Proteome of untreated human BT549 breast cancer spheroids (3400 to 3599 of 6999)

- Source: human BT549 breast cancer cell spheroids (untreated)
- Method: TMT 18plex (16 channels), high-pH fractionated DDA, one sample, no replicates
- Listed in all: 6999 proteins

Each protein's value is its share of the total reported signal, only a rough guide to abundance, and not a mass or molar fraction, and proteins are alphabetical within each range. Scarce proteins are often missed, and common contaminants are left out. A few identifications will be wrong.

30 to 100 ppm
- AATF
- ADGRL2
- AGPAT1
- ANAPC5
- ANK1
- ANKH
- ANKRD50
- AP1G2
- AP1S1
- AP3S1
- ARID4B
- ARMCX1
- ATG101
- ATP7A
- ATP8B1
- AVL9
- BNIP3L
- BRD8
- BUD23
- C11orf68
- C8orf82
- CASP8
- CCDC12
- CCNK
- CDK16
- CDK5
- CDKN1B
- CDS2
- CERS2
- CHMP6
- CKMT1A
- CLCN3
- COMMD5
- COQ5
- COQ6
- COX7A2L
- CSNK1D
- CSNK1G3
- CST3
- CWC27
- CYP20A1
- DAAM1
- DAXX
- DCAF7
- DDR1
- DDX52
- DHRS7B
- DNAJA3
- DOCK1
- DPAGT1
- ELOC
- EMC10
- EPB41L1
- FAH
- FAM120B
- FARS2
- FHIP2A
- FMNL1
- FNDC3B
- FNTB
- GGCX
- GK
- GLCE
- GNPNAT1
- GOLGA7
- GOSR1
- GSDME
- GTF2H4
- HABP4
- HDAC6
- HERC2
- HID1
- HNRNPLL
- HPS6
- HSD17B7
- ITPRID2
- JMY
- KCTD3
- KDM3A
- KDM5C
- KGD4
- KIAA0319L
- KIF3A
- KIRREL1
- LAMTOR1
- LAMTOR2
- LEMD3
- LRRC57
- LUC7L
- LXN
- MAK16
- MEAF6
- MEN1
- MID1
- MIDEAS
- MMAB
- MPI
- MRPL46
- MRPS10
- MRPS16
- MRPS21
- MRPS6
- MSTO1
- MTM1
- MTMR9
- MTRES1
- NCBP2AS2
- NCOR2
- NDE1
- NDUFAF3
- NIP7
- NOC4L
- NOP14
- NSRP1
- NUDT2
- NUDT3
- OGFOD1
- PALS1
- PARG
- PARP9
- PAWR
- PCDHB2
- PDHX
- PHKB
- PIK3CB
- PLXNA3
- PNPO
- POGLUT3
- POLR1G
- POLR2C
- POLR2G
- POLR3A
- PPAN
- PPP2R3A
- PPP4C
- PREPL
- PRRC2B
- PRRX2
- PSMF1
- PSMG2
- PTGES
- PYCR1
- QNG1
- RABAC1
- RABGGTA
- RANBP9
- RASA1
- RBM15B
- RBM6
- RBMXL1
- RCL1
- REXO4
- RICTOR
- RIOX1
- RMDN3
- RNASEH2A
- RPA3
- RPL22
- RPL26L1
- RPP30
- RPRD1A
- RPRD2
- RPS6KA5
- RTL8B
- SBNO1
- SCAF8
- SCPEP1
- SDHAF2
- SEPHS1
- SEPTIN5
- SHFL
- SLC12A7
- SLC17A5
- SLC25A18
- SLC39A6
- SMAP
- SNAP23
- SNX7
- SQLE
- STK4
- STX6
- TBC1D10B
- THNSL1
- TIMM13
- TIMM21
- TMCO3
- TMEM59
- TOMM7
- TPRG1L
- TRAF2
- TRAPPC11
- TRMT112
- TSC22D4
- UBR2
- URB2
- WASH2P
- WDR4
- WDR70
- XRCC4
- YBX3